Title: hmgb1, High mobility group protein B1, Xenopus tropicalis

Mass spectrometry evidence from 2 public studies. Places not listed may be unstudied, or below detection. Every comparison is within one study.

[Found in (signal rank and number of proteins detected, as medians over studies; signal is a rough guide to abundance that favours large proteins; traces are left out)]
• toe tip [rank 440 of 2300 (1 study)]
• embryo [rank 430 of 1900 (1 study)]
• toe tip with claw [rank 480 of 2100 (1 study)]
• back skin [rank 570 of 2100 (1 study)]